## Macaca fascicularis RPL19 – Large ribosomal subunit protein eL19

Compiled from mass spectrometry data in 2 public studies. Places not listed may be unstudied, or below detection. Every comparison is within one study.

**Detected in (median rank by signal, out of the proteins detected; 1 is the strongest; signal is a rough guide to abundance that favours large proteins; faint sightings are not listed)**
* liver  no. 470 of 4300 (1 study)
* cerebral cortex  no. 1400 of 5300 (1 study)
* spinal cord  no. 1700 of 5200 (1 study)